Glycine max LOC100777000 UBX domain-containing protein

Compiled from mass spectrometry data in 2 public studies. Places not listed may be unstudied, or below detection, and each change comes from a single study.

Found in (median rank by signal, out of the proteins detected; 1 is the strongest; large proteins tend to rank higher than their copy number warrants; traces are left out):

seed — #2400 of 3500 (1 study)

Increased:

flooding (2 days) vs non-flooded, in wild type — roots including hypocotyl of 4-day-old soybean seedlings, cultivar Enrei — 2.4x (n=3)
flooding (2 days) vs non-flooded, in mutant line — roots including hypocotyl of 4-day-old soybean seedlings, flooding-tolerant mutant line — 2.6x (n=3)